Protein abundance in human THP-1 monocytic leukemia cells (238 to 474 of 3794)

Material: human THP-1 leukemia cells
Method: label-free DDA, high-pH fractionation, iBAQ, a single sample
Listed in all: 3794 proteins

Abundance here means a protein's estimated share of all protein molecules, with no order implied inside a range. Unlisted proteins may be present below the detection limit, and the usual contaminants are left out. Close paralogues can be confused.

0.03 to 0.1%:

| gene | protein name |
| --- | --- |
| AARS1 | Alanine--tRNA ligase, cytoplasmic |
| ABCE1 | ATP-binding cassette sub-family E member 1 |
| ACAT1 | Acetyl-CoA acetyltransferase, mitochondrial |
| ACTL6A | Actin-like protein 6A |
| ACTR3 | Actin-related protein 3 |
| ADSS2 | Adenylosuccinate synthetase isozyme 2 |
| AIFM1 | Apoptosis-inducing factor 1, mitochondrial |
| AK2 | Adenylate kinase 2, mitochondrial |
| ALYREF | THO complex subunit 4 |
| ANXA2/ANXA2P2 | Annexin A2 |
| ANXA7 | Annexin A7 |
| APRT | Adenine phosphoribosyltransferase |
| ARF1/ARF3 | ADP-ribosylation factor 1 |
| ARHGDIA | Rho GDP-dissociation inhibitor 1 |
| ATP1B3 | Sodium/potassium-transporting ATPase subunit beta-3 |
| ATP5MK | ATP synthase F(0) complex subunit k, mitochondrial |
| ATP5PD | ATP synthase peripheral stalk subunit d, mitochondrial |
| B4DH89 | cDNA FLJ55560, highly similar to Retinal dehydrogenase 2 |
| BSG | Basigin |
| CACYBP | Calcyclin-binding protein |
| CAPRIN1 | Caprin-1 |
| CAT | Catalase |
| CDC42 | Cell division control protein 42 homolog |
| CISD2 | CDGSH iron-sulfur domain-containing protein 2 |
| CKB | Creatine kinase B-type |
| CLTC | Clathrin heavy chain 1 |
| CNPY2 | Protein canopy homolog 2 |
| COA6 | Cytochrome c oxidase assembly factor 6 homolog |
| COPS4 | COP9 signalosome complex subunit 4 |
| COPS8 | COP9 signalosome complex subunit 8 |
| COX5A | Cytochrome c oxidase subunit 5A, mitochondrial |
| COX5B | Cytochrome c oxidase subunit 5B, mitochondrial |
| COX6B1 | Cytochrome c oxidase subunit 6B1 |
| COX7A2 | Cytochrome c oxidase subunit 7A2, mitochondrial |
| CTPS1 | CTP synthase 1 |
| CYB5R3 | NADH-cytochrome b5 reductase 3 |
| DARS1 | Aspartate--tRNA ligase, cytoplasmic |
| DCTPP1 | dCTP pyrophosphatase 1 |
| DDB1 | DNA damage-binding protein 1 |
| DDX21 | Nucleolar RNA helicase 2 |
| DDX3X | ATP-dependent RNA helicase DDX3X |
| DDX5 | Probable ATP-dependent RNA helicase DDX5 |
| DEK | Protein DEK |
| DHX15 | ATP-dependent RNA helicase DHX15 |
| DHX9 | ATP-dependent RNA helicase A |
| DLAT | Dihydrolipoyllysine-residue acetyltransferase component of pyruvate dehydrogenase complex, mitochondrial |
| DNAJA1 | DnaJ homolog subfamily A member 1 |
| DUT | Deoxyuridine 5'-triphosphate nucleotidohydrolase |
| DYNLRB1/DYNLRB2 | Dynein light chain roadblock-type 1 |
| ECHS1 | Enoyl-CoA hydratase, mitochondrial |
| EFTUD2 | 116 kDa U5 small nuclear ribonucleoprotein component |
| EIF2B1 | Translation initiation factor eIF2B subunit alpha |
| EIF2S1 | Eukaryotic translation initiation factor 2 subunit 1 |
| EIF3C/EIF3CL | Eukaryotic translation initiation factor 3 subunit C |
| EIF3I | Eukaryotic translation initiation factor 3 subunit I |
| EIF3K | Eukaryotic translation initiation factor 3 subunit K |
| EIF3M | Eukaryotic translation initiation factor 3 subunit M |
| EIF4A3 | Eukaryotic initiation factor 4A-III |
| EIF4E | Eukaryotic translation initiation factor 4E |
| EIF4H | Eukaryotic translation initiation factor 4H |
| EMD | Emerin |
| ESD | S-formylglutathione hydrolase |
| ETF1 | Eukaryotic peptide chain release factor subunit 1 |
| ETFB | Electron transfer flavoprotein subunit beta |
| F4ZW66 | NF110b |
| FABP5 | Fatty acid-binding protein 5 |
| FDPS | Farnesyl pyrophosphate synthase |
| FH | Fumarate hydratase, mitochondrial |
| FKBP4 | Peptidyl-prolyl cis-trans isomerase FKBP4 |
| FLNA | Filamin-A |
| FUBP1 | Far upstream element-binding protein 1 |
| GART | Trifunctional purine biosynthetic protein adenosine-3 |
| GMNN | Geminin |
| GNB1 | Guanine nucleotide-binding protein G(I)/G(S)/G(T) subunit beta-1 |
| GOT1 | Aspartate aminotransferase, cytoplasmic |
| GSTO1 | Glutathione S-transferase omega-1 |
| H2AZ2/H2AZ1 | Histone H2A.V |
| HAT1 | Histone acetyltransferase type B catalytic subunit |
| HDAC2 | Histone deacetylase 2 |
| HMBS | Porphobilinogen deaminase |
| HMGA1 | High mobility group protein HMG-I/HMG-Y |
| HMGB2 | High mobility group protein B2 |
| HMGB3 | High mobility group protein B3 |
| HNRNPA0 | Heterogeneous nuclear ribonucleoprotein A0 |
| HNRNPH3 | Heterogeneous nuclear ribonucleoprotein H3 |
| HNRNPL | Heterogeneous nuclear ribonucleoprotein L |
| HPRT1 | Hypoxanthine-guanine phosphoribosyltransferase |
| HSD17B10 | 3-hydroxyacyl-CoA dehydrogenase type-2 |
| HSP90B1 | Endoplasmin |
| HSPA4 | Heat shock 70 kDa protein 4 |
| HSPH1 | Heat shock protein 105 kDa |
| IMPDH2 | Inosine-5'-monophosphate dehydrogenase 2 |
| ISOC1 | Isochorismatase domain-containing protein 1 |
| KHSRP | Far upstream element-binding protein 2 |
| KIF2C | Kinesin-like protein KIF2C |
| KPNB1 | Importin subunit beta-1 |
| KRT18 | Keratin, type I cytoskeletal 18 |
| KRT8 | Keratin, type II cytoskeletal 8 |
| LCP1 | Plastin-2 |
| LLPH | Protein LLP homolog |
| LMNB1 | Lamin-B1 |
| LRPPRC | Leucine-rich PPR motif-containing protein, mitochondrial |
| LSM12 | Protein LSM12 |
| LSM8 | U6 snRNA-associated Sm-like protein LSm8 |
| LYPLA1 | Acyl-protein thioesterase 1 |
| LYPLA2 | Acyl-protein thioesterase 2 |
| LYRM7 | Complex III assembly factor LYRM7 |
| MCM4 | DNA replication licensing factor MCM4 |
| MCM5 | DNA replication licensing factor MCM5 |
| MCM7 | DNA replication licensing factor MCM7 |
| MGST1 | Microsomal glutathione S-transferase 1 |
| MSN | Moesin |
| MYL4 | Myosin light chain 4 |
| MYL6 | Myosin light polypeptide 6 |
| NANS | N-acetylneuraminate-9-phosphate synthase |
| NAP1L1 | Nucleosome assembly protein 1-like 1 |
| NCL | Nucleolin |
| NDUFA5 | NADH dehydrogenase [ubiquinone] 1 alpha subcomplex subunit 5 |
| NONO | Non-POU domain-containing octamer-binding protein |
| NOP58 | Nucleolar protein 58 |
| NUDT4/NUDT4B/NUDT11/… | Diphosphoinositol polyphosphate phosphohydrolase 2 |
| OAT | Ornithine aminotransferase, mitochondrial |
| P4HB | Protein disulfide-isomerase |
| PABPC1 | Polyadenylate-binding protein 1 |
| PABPC4 | Polyadenylate-binding protein 4 |
| PARP1 | Poly [ADP-ribose] polymerase 1 |
| PCMT1 | Protein-L-isoaspartate(D-aspartate) O-methyltransferase |
| PDAP1 | 28 kDa heat- and acid-stable phosphoprotein |
| PDCD5 | Programmed cell death protein 5 |
| PDCD6IP | Programmed cell death 6-interacting protein |
| PDIA3 | Protein disulfide-isomerase A3 |
| PDIA4 | Protein disulfide-isomerase A4 |
| PFDN2 | Prefoldin subunit 2 |
| PFDN5 | Prefoldin subunit 5 |
| PGAM1 | Phosphoglycerate mutase 1 |
| PGAM5 | Serine/threonine-protein phosphatase PGAM5, mitochondrial |
| PHB2 | Prohibitin-2 |
| PMPCB | Mitochondrial-processing peptidase subunit beta |
| PNP | Purine nucleoside phosphorylase |
| PPP1CA/PPP1CC | Serine/threonine-protein phosphatase PP1-alpha catalytic subunit |
| PPP2CB/PPP2CA | Serine/threonine-protein phosphatase 2A catalytic subunit beta isoform |
| PRDX3 | Thioredoxin-dependent peroxide reductase, mitochondrial |
| PRDX4 | Peroxiredoxin-4 |
| PRDX5 | Peroxiredoxin-5, mitochondrial |
| PRKCSH | Glucosidase 2 subunit beta |
| PRMT1 | Protein arginine N-methyltransferase 1 |
| PRPF19 | Pre-mRNA-processing factor 19 |
| PRPS1/PRPS1L1 | Ribose-phosphate pyrophosphokinase 1 |
| PSAT1 | Phosphoserine aminotransferase |
| PSMA1 | Proteasome subunit alpha type-1 |
| PSMA3 | Proteasome subunit alpha type-3 |
| PSMA4 | Proteasome subunit alpha type-4 |
| PSMA5 | Proteasome subunit alpha type-5 |
| PSMA7/PSMA8 | Proteasome subunit alpha type-7 |
| PSMB1 | Proteasome subunit beta type-1 |
| PSMB6 | Proteasome subunit beta type-6 |
| PSMC1 | 26S proteasome regulatory subunit 4 |
| PSMC6 | 26S proteasome regulatory subunit 10B |
| PSMD11 | 26S proteasome non-ATPase regulatory subunit 11 |
| PSMD13 | 26S proteasome non-ATPase regulatory subunit 13 |
| PSMD14 | 26S proteasome non-ATPase regulatory subunit 14 |
| PSMD7 | 26S proteasome non-ATPase regulatory subunit 7 |
| PSME1 | Proteasome activator complex subunit 1 |
| PTBP1 | Polypyrimidine tract-binding protein 1 |
| PYCR2 | Pyrroline-5-carboxylate reductase 2 |
| RAB5C | Ras-related protein Rab-5C |
| RANGAP1 | Ran GTPase-activating protein 1 |
| RBBP4 | Histone-binding protein RBBP4 |
| RBM3 | RNA-binding protein 3 |
| RBM39 | RNA-binding protein 39 |
| RCC1 | Regulator of chromosome condensation |
| RCC2 | Protein RCC2 |
| RPA3 | Replication protein A 14 kDa subunit |
| RPL10 | Ribosomal protein L10 |
| RPL17 | Large ribosomal subunit protein uL22 |
| RPL3 | Large ribosomal subunit protein uL3 |
| RPL30 | Large ribosomal subunit protein eL30 |
| RPN1 | Dolichyl-diphosphooligosaccharide--protein glycosyltransferase subunit 1 |
| RPN2 | Dolichyl-diphosphooligosaccharide--protein glycosyltransferase subunit 2 |
| RPS15A | Small ribosomal subunit protein uS8 |
| RSL1D1 | Ribosomal L1 domain-containing protein 1 |
| RTN3 | Reticulon-3 |
| S100A11 | Protein S100-A11 |
| SAR1A | Small COPII coat GTPase SAR1A |
| SARS1 | Serine--tRNA ligase, cytoplasmic |
| SERPINH1 | Serpin H1 |
| SF3A3 | Splicing factor 3A subunit 3 |
| SFXN1 | Sideroflexin-1 |
| SH3BGRL | Adapter SH3BGRL |
| SH3BGRL3 | SH3 domain-binding glutamic acid-rich-like protein 3 |
| SHMT2 | Serine hydroxymethyltransferase, mitochondrial |
| SKP1 | S-phase kinase-associated protein 1 |
| SLC25A1 | Tricarboxylate transport protein, mitochondrial |
| SLC25A10 | Mitochondrial dicarboxylate carrier |
| SLC25A6 | ADP/ATP translocase 3 |
| SND1 | Staphylococcal nuclease domain-containing protein 1 |
| SNRPA1 | U2 small nuclear ribonucleoprotein A' |
| SNRPB/SNRPN | Small nuclear ribonucleoprotein-associated proteins B and B' |
| SRI | Sorcin |
| SRSF1 | Serine/arginine-rich splicing factor 1 |
| SRSF9 | Serine/arginine-rich splicing factor 9 |
| STIP1 | Stress-induced-phosphoprotein 1 |
| STK26 | Serine/threonine-protein kinase 26 |
| STOML2 | Stomatin-like protein 2, mitochondrial |
| STRAP | Serine-threonine kinase receptor-associated protein |
| TARDBP | TAR DNA-binding protein 43 |
| TCEA1 | Transcription elongation factor A protein 1 |
| TIMM9 | Mitochondrial import inner membrane translocase subunit Tim9 |
| TKT | Transketolase |
| TMED10 | Transmembrane emp24 domain-containing protein 10 |
| TMEM109 | Voltage-gated monoatomic cation channel TMEM109 |
| TMEM33 | Transmembrane protein 33 |
| TPD52L2 | Tumor protein D54 |
| TRAP1 | Heat shock protein 75 kDa, mitochondrial |
| TRIM28 | Transcription intermediary factor 1-beta |
| TSN | Translin |
| TXN | Thioredoxin |
| U2AF2 | Splicing factor U2AF 65 kDa subunit |
| UBA1 | Ubiquitin-like modifier-activating enzyme 1 |
| UBE2K | Ubiquitin-conjugating enzyme E2 K |
| UBE2M | NEDD8-conjugating enzyme Ubc12 |
| UBE2V1/UBE2V2 | Ubiquitin-conjugating enzyme E2 variant 1 |
| UQCC3 | Ubiquinol-cytochrome-c reductase complex assembly factor 3 |
| UQCRB | Cytochrome b-c1 complex subunit 7 |
| UQCRC2 | Cytochrome b-c1 complex subunit 2, mitochondrial |
| USP14 | Ubiquitin carboxyl-terminal hydrolase 14 |
| VAPA | Vesicle-associated membrane protein-associated protein A |
| VARS1 | Valine--tRNA ligase |
| VAT1 | Synaptic vesicle membrane protein VAT-1 homolog |
| VCP | Transitional endoplasmic reticulum ATPase |
| VIM | Vimentin |
| VPS29 | Vacuolar protein sorting-associated protein 29 |
| WARS1 | Tryptophan--tRNA ligase, cytoplasmic |
| WBP2 | WW domain-binding protein 2 |
| XRCC5 | X-ray repair cross-complementing protein 5 |
| XRCC6 | X-ray repair cross-complementing protein 6 |
| ZNF207 | BUB3-interacting and GLEBS motif-containing protein ZNF207 |